## 30S ribosomal protein S19 (rpsS) in Citrobacter rodentium

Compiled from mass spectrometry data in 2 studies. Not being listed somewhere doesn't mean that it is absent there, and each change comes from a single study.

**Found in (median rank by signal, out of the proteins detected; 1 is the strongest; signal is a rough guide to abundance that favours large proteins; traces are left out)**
• colon epithelium (Mus musculus with Citrobacter rodentium) — #4100 of 6300 (1 study)

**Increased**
• EpCAM+ colonic epithelial cells sorted from distal colon of C57BL/6 mice | wild-type C. rodentium-attached cells (6 dpi) vs uninfected | 34-fold (n=3)
• EpCAM+ colonic epithelial cells sorted from distal colon of C57BL/6 mice | CRM12 C. rodentium-attached cells (6 dpi) vs uninfected | 9.8-fold (n=3)
• EpCAM+ colonic epithelial cells sorted from distal colon of C57BL/6 mice | C. rodentium-attached vs non-attached cells, wild-type infection at 6 dpi | 12-fold (n=3)
• EpCAM+ colonic epithelial cells sorted from distal colon of C57BL/6 mice | C. rodentium-attached vs non-attached cells, CRM12 infection at 6 dpi | 4.4-fold (n=3)